Mus musculus Supt16h FACT complex subunit SPT16 [Q920B9] (entries 1 to 185 of 371)

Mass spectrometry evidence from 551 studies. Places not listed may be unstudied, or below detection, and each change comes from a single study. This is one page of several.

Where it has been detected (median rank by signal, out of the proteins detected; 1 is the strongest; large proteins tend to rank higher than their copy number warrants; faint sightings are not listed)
- lymph node T cells  rank 120 of 7000 (1 study)
- spinal cord stem cell cultures  rank 140 of 4900 (1 study)
- LLC cells  rank 170 of 5500 (1 study)
- spleen B cells  rank 190 of 5900 (2 studies, 73 to 310)
- induced regulatory T cells  rank 160 of 3800 (1 study)
- bone marrow pro/pre-B cells  rank 170 of 4200 (1 study)
- spermatogonia  rank 210 of 5900 (2 studies, 110 to 310)
- activated splenocytes  rank 200 of 5000 (1 study)
- head  rank 230 of 5800 (1 study)
- activated CD4+ T cells  rank 210 of 4600 (2 studies, 170 to 240)
- neocortex  rank 220 of 5100 (1 study)
- blood progenitor cells  rank 280 of 8300 (1 study)
- spinal cord neural stem cells  rank 230 of 5400 (1 study)
- activated B cells  rank 290 of 7800 (2 studies, 190 to 390)
- B16 cells  rank 260 of 5600 (1 study)
- dentate gyrus granule cell layer  rank 230 of 3700 (1 study)
- spermatocytes  rank 320 of 7000 (1 study)
- Th2 cells  rank 340 of 7200 (1 study)
- muscle satellite cells  rank 210 of 2700 (1 study)
- gastruloids  rank 290 of 5000 (1 study)
- B16-F10 cells  rank 360 of 7400 (1 study)
- T cells  rank 320 of 5100 (4 studies, 210 to 540)
- naive CD8+ T cells  rank 310 of 4700 (2 studies, 290 to 330)
- B cells  rank 320 of 4700 (2 studies, 270 to 360)
- cortical neurons (Mus musculus with West Nile virus)  rank 330 of 4800 (1 study)
- preMegE bone marrow progenitors  rank 310 of 4200 (1 study)
- MutuDC cells  rank 400 of 6400 (1 study)
- preCFU-E bone marrow progenitors  rank 340 of 4400 (1 study)
- BMA3.1A7 cells  rank 380 of 5500 (1 study)
- spleen T cells  rank 300 of 3300 (1 study)
- CD4+ T cells  rank 400 of 6100 (9 studies, middle half 310 to 600)
- cytotoxic T cells  rank 420 of 6600 (5 studies, 380 to 530)
- T-cell blasts  rank 340 of 4100 (1 study)
- bone marrow monocytes  rank 350 of 4100 (1 study)
- natural killer cells  rank 410 of 4600 (1 study)
- mIMCD-3 cells  rank 430 of 5100 (2 studies, 340 to 520)
- CD8+ T cells  rank 490 of 6500 (15 studies, middle half 280 to 640)
- fetal liver HSPCs  rank 380 of 3800 (1 study)
- embryonic stem cells  rank 440 of 5000 (23 studies, middle half 280 to 660)
- fibroblasts  rank 460 of 4800 (1 study)
- Ba/F3 cells  rank 460 of 4900 (3 studies, 260 to 470)
- tail tendon  rank 320 of 2300 (1 study)
- forebrain  rank 580 of 7600 (1 study)
- AML cells  rank 510 of 5600 (1 study)
- colon epithelium (Mus musculus with Citrobacter rodentium)  rank 550 of 6300 (1 study)
- E0771 cells  rank 530 of 6000 (1 study)
- thymus  rank 620 of 7800 (3 studies, 500 to 1300)
- cortical neurons  rank 520 of 5500 (7 studies, 220 to 2100)
- embryo  rank 520 of 5400 (2 studies, 210 to 830)
- Neuro-2a cells  rank 520 of 5200 (4 studies, 410 to 1000)
- CGR8 cells  rank 570 of 6000 (1 study)
- muscle stem cells  rank 570 of 5900 (2 studies, 440 to 690)
- pre-B cells  rank 410 of 3000 (2 studies, 400 to 420)
- leukemia stem cells  rank 590 of 6100 (2 studies, 590 to 600)
- kidney medullary cells  rank 510 of 4200 (1 study)
- cardiac outflow tract  rank 620 of 6200 (1 study)
- Th17 cells  rank 440 of 3100 (1 study)
- marginal zone B cells  rank 560 of 4900 (1 study)
- splenic marginal zone B cells  rank 560 of 4900 (1 study)
- lung tumor  rank 570 of 5000 (2 studies, 220 to 920)
- hippocampal CA pyramidal cell layer  rank 500 of 3800 (1 study)
- inhibitory forebrain neurons  rank 500 of 3800 (1 study)
- cancer-associated fibroblasts  rank 620 of 5500 (1 study)
- blastocyst  rank 550 of 4200 (5 studies, 430 to 1800)
- hepatoma cells  rank 790 of 8600 (1 study)
- IMG microglial cells  rank 780 of 8100 (1 study)
- spinal cord macrophages  rank 800 of 8400 (1 study)
- lung fibroblasts  rank 740 of 7100 (1 study)
- cortical cultures (Mus musculus with Human alphaherpesvirus 1)  rank 570 of 4100 (1 study)
- J774A.1 cells  rank 690 of 5900 (1 study)
- TtT/GF cells  rank 400 of 2000 (1 study)
- small intestine  rank 700 of 6000 (2 studies, 390 to 1000)
- RAW264.7 cells  rank 640 of 4900 (5 studies, 240 to 1800)
- neural progenitor cells  rank 450 of 2400 (3 studies, 150 to 570)
- mini-oocytes  rank 720 of 6000 (1 study)
- naive CD4+ T cells  rank 550 of 3500 (4 studies, 490 to 1100)
- glomeruli  rank 960 of 9700 (1 study)
- intestinal crypts  rank 600 of 3800 (2 studies, 530 to 670)
- preosteoclasts  rank 740 of 5600 (1 study)
- MPC3 cells  rank 510 of 2500 (1 study)
- Hoxb8-FL cells  rank 520 of 2600 (1 study)
- embryo head  rank 870 of 7400 (1 study)
- dorsal root ganglion macrophages  rank 440 of 1900 (1 study)
- hematopoietic progenitor cells  rank 830 of 6600 (1 study)
- intestinal organoids  rank 690 of 4600 (3 studies, 430 to 820)
- intestinal crypt (Paneth cell-enriched)  rank 320 of 1000 (1 study)
- neural stem cells  rank 620 of 3600 (4 studies, 420 to 1100)
- splenic CD4+ T cells  rank 430 of 1700 (1 study)
- peritoneal mast cells  rank 720 of 4700 (1 study)
- neuroblastoma tumor  rank 960 of 8200 (2 studies, 640 to 1300)
- peritoneal exudate cells  rank 740 of 4700 (1 study)
- γδT17 cells  rank 860 of 6100 (1 study)
- round spermatids  rank 870 of 6100 (2 studies, 550 to 1200)
- LM3 cells  rank 850 of 5800 (1 study)
- CLU177 cells  rank 730 of 4100 (1 study)
- cortical cultures  rank 740 of 4200 (1 study)
- Hoxb8 progenitor cells  rank 790 of 4800 (1 study)
- pancreatic cancer organoids  rank 820 of 5100 (1 study)
- BV-2 cells  rank 910 of 6200 (3 studies, 440 to 1300)
- embryonic fibroblasts  rank 820 of 5000 (25 studies, middle half 600 to 1300)
- liver sinusoidal endothelial cells  rank 950 of 6500 (1 study)
- retinal progenitor cells  rank 830 of 4700 (1 study)
- cortical projection neurons  rank 460 of 1400 (1 study)
- ovary  rank 1000 of 6900 (2 studies, 630 to 1400)
- cardiac endothelial cells  rank 560 of 2100 (1 study)
- LSK hematopoietic stem and progenitor cells  rank 480 of 1500 (1 study)
- glomerular endothelial cells  rank 780 of 4000 (1 study)
- bEnd.3 cells  rank 900 of 5300 (2 studies, 820 to 980)
- forebrain excitatory neurons  rank 850 of 4700 (1 study)
- skin fibroblasts  rank 920 of 5400 (1 study)
- CT26 cells  rank 580 of 2100 (1 study)
- iKras PDAC cells  rank 910 of 5100 (1 study)
- Pfa1 embryonic fibroblasts  rank 560 of 1900 (1 study)
- NIH-3T3 cells  rank 860 of 4600 (6 studies, 640 to 1000)
- lung adenocarcinoma cells  rank 960 of 5500 (1 study)
- osteoclasts  rank 770 of 3400 (1 study)
- back skin  rank 790 of 3600 (1 study)
- germinal vesicle oocytes  rank 810 of 3800 (2 studies, 660 to 960)
- tenocytes  rank 1000 of 6200 (1 study)
- Pfa1 cells  rank 860 of 4100 (1 study)
- podocytes  rank 1000 of 5500 (2 studies, 940 to 1100)
- ileum  rank 840 of 3800 (2 studies, 780 to 900)
- mesangial cells  rank 820 of 3500 (1 study)
- Y1 cells  rank 810 of 3400 (1 study)
- 8-cell embryo  rank 610 of 1900 (4 studies, 390 to 1100)
- MII oocytes  rank 1000 of 5200 (3 studies, 800 to 1400)
- gastric epithelial cells  rank 940 of 4400 (1 study)
- C2C12 cells  rank 1200 of 7200 (1 study)
- spleen  rank 1100 of 6100 (11 studies, middle half 730 to 1400)
- MEF cells  rank 1000 of 5100 (1 study)
- bone marrow neutrophils  rank 920 of 4000 (3 studies, 850 to 930)
- immortalized macrophages  rank 860 of 3400 (2 studies, 830 to 880)
- MIN6 cells  rank 1100 of 5600 (2 studies, 980 to 1200)
- distal colon  rank 1100 of 6000 (1 study)
- late 2-cell embryo  rank 1100 of 5200 (2 studies, 900 to 1300)
- neural retina  rank 1200 of 6200 (2 studies, 1000 to 1300)
- 4-cell embryo  rank 620 of 1700 (4 studies, 420 to 1300)
- testis  rank 1200 of 5900 (7 studies, 590 to 2300)
- large intestine  rank 1300 of 7300 (1 study)
- proximal colon  rank 1200 of 5900 (1 study)
- bone marrow-derived macrophages  rank 1000 of 4300 (10 studies, middle half 800 to 1300)
- liver-recruited macrophages  rank 1000 of 4600 (1 study)
- lung tumor-derived cells  rank 650 of 1800 (1 study)
- activated T cells  rank 750 of 2300 (1 study)
- colon (Mus musculus with Citrobacter rodentium)  rank 1100 of 4700 (1 study)
- alveolar macrophages  rank 990 of 4000 (1 study)
- colon epithelial cells  rank 1100 of 4700 (5 studies, 770 to 3300)
- AML12 cells  rank 1200 of 5600 (2 studies, 1100 to 1300)
- hematopoietic stem cells  rank 630 of 1500 (3 studies, 290 to 680)
- cortical GFP-negative cells  rank 1000 of 3900 (2 studies)
- GT1-7 cells  rank 1100 of 4200 (1 study)
- late 1-cell embryo  rank 1200 of 5200 (2 studies, 1000 to 1300)
- bone marrow stromal cells  rank 470 of 800 (1 study)
- 1-cell embryo  rank 740 of 2000 (2 studies, 690 to 800)
- morula  rank 820 of 2400 (4 studies, 350 to 1200)
- full-grown oocytes  rank 950 of 3200 (2 studies, 680 to 1200)
- Hoxb8-derived macrophages  rank 1100 of 4300 (1 study)
- forepaw  rank 1000 of 3500 (1 study)
- paw skin  rank 1400 of 6900 (2 studies, 1300 to 1600)
- colon crypt stem cells  rank 700 of 1600 (1 study)
- stomach  rank 1500 of 7700 (2 studies, 1400 to 1600)
- primary myoblasts  rank 1200 of 5000 (2 studies, 640 to 1900)
- subcutaneous adipose tissue  rank 1400 of 6200 (2 studies, 970 to 1800)
- immortalized bone marrow-derived macrophages  rank 1200 of 4400 (5 studies, 460 to 1300)
- cortical thymic epithelial cells  rank 970 of 2900 (1 study)
- metaphase II oocytes  rank 720 of 1600 (1 study)
- Paneth cells  rank 1200 of 4600 (1 study)
- 2-cell embryo  rank 820 of 1800 (2 studies, 700 to 940)
- midbrain  rank 1400 of 5100 (1 study)
- lung neutrophils  rank 1200 of 4000 (2 studies, 1100 to 1300)
- kidney glomerulus  rank 1800 of 8800 (1 study)
- microglia  rank 1500 of 5600 (10 studies, middle half 800 to 1900)
- primary neurons  rank 1900 of 9200 (1 study)
- Paneth cells (Mus musculus with Salmonella enterica)  rank 1400 of 4600 (1 study)
- small cell lung cancer cells  rank 1500 of 5700 (1 study)
- bone marrow inflammatory monocytes  rank 1700 of 6700 (1 study)
- mammary tumor cells  rank 1100 of 2800 (2 studies, 440 to 1700)
- Hepa 1-6 cells  rank 1600 of 6100 (2 studies, 1400 to 1800)
- cecal submucosal edema  rank 950 of 2100 (1 study)
- oocytes  rank 970 of 2000 (5 studies, 770 to 1100)
- RIL-175 cells  rank 940 of 1900 (1 study)
- synovial fluid cells  rank 1200 of 3100 (1 study)
- splenic red pulp macrophages  rank 1700 of 6400 (1 study)
- astrocytes  rank 1800 of 6800 (2 studies, 820 to 2800)
- pancreatic islets  rank 1900 of 7200 (4 studies, 1500 to 2700)